# SIRT2 NAD-dependent protein deacetylase sirtuin-2 in Macaca fascicularis

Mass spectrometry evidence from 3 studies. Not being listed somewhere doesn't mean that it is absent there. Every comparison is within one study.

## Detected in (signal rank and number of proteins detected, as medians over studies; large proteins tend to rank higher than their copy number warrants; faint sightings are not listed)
• spinal cord | #100 of 5200 (1 study)
• cerebral cortex | #140 of 5300 (1 study)
• liver | #2900 of 4300 (1 study)

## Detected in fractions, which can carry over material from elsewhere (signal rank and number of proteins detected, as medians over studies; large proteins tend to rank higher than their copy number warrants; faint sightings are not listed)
• cerebral cortex, synaptosomes | #860 of 7900 (1 study)